**Neurospora crassa t-SNARE coiled-coil homology domain-containing protein (NCU09243)**

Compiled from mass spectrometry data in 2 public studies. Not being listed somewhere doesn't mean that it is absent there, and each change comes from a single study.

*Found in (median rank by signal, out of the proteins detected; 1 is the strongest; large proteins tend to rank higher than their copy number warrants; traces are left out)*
mycelium — #1700 of 3600 (1 study)
cultured cells — #2100 of 3600 (1 study)
conidia — #2200 of 3600 (1 study)